## OsJ_04072 NADP-dependent oxidoreductase domain-containing protein in Oryza sativa

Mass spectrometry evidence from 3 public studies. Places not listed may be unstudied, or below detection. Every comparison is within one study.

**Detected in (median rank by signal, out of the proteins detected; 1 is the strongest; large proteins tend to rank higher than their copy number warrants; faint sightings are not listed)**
* seed	rank 1900 of 6000 (1 study)
* cultured cells	rank 1300 of 1900 (1 study)
* leaf	rank 2500 of 7700 (2 studies, 1600 to 3500)